LOC_Os11g13670 (Expressed protein) in Oryza sativa

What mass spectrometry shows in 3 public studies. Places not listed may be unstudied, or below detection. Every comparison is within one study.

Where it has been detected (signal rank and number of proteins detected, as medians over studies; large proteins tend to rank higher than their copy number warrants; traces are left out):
- leaf (Oryza sativa with Magnaporthe oryzae)	rank 1000 of 2300 (1 study)
- leaf	rank 2100 of 4500 (2 studies, 1100 to 3100)
- shoot	rank 2700 of 4300 (1 study)